# BT_2156 (Putative sugar phosphate isomerase/epimerase) in Bacteroides thetaiotaomicron

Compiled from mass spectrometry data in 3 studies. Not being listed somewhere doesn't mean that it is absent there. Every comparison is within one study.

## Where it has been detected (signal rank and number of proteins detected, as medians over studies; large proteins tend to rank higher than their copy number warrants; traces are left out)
* cultured cells	#560 of 1900 (2 studies, 340 to 780)
* cultured cells (Bacteroides thetaiotaomicron with Agathobacter rectalis)	#690 of 2000 (1 study)

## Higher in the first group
* rokA (glucokinase) deletion vs wild type, in whole cells of Bacteroides thetaiotaomicron VPI-5482: 25× (n=5)
* rokA deletion in ppGpp0 background vs ppGpp0 alone, in whole cells of Bacteroides thetaiotaomicron VPI-5482: 22× (n=6)

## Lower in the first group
* egg-white protein vs glucose as sole carbon source, in Bacteroides thetaiotaomicron VPI-5482 cultures in minimal medium: 1.6× (n=3)
* mucin vs glucose as sole carbon source, in Bacteroides thetaiotaomicron VPI-5482 cultures in minimal medium: 1.7× (n=3)
* soy protein vs glucose as sole carbon source, in Bacteroides thetaiotaomicron VPI-5482 cultures in minimal medium: 1.8× (n=3)
* egg-white protein vs yeast protein as sole carbon source, in Bacteroides thetaiotaomicron VPI-5482 cultures in minimal medium: 3.6× (n=4)